**Chlorocebus sabaeus CPSF6 (Cleavage and polyadenylation specific factor 6) [A0A0D9QW47]**

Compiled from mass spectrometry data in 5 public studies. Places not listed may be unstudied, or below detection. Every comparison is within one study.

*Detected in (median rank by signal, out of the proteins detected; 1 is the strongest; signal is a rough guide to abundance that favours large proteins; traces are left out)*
* COS-7 cells; #1000 of 7900 (1 study)
* Vero E6 cells (Chlorocebus sabaeus with Severe acute respiratory syndrome coronavirus 2); #2000 of 4300 (4 studies, 1000 to 2800)
* Vero E6 cells; #3100 of 6100 (1 study)